== Patatin (LOC_Os11g39990) in Oryza sativa [Q2R189] ==

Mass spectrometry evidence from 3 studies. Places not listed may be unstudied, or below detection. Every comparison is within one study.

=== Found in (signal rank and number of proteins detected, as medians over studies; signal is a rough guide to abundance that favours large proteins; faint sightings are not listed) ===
* shoot (Oryza sativa with Rhizoctonia solani); #1700 of 4300 (1 study)
* shoot; #1700 of 4300 (1 study)
* leaf; #2400 of 4500 (2 studies, 1900 to 2800)

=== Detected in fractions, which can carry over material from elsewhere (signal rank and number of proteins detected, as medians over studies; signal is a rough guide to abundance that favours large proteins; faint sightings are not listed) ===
* shoot, extracellular vesicles; #440 of 3900 (1 study)
* shoot, extracellular vesicles (Oryza sativa with Rhizoctonia solani); #440 of 3300 (1 study)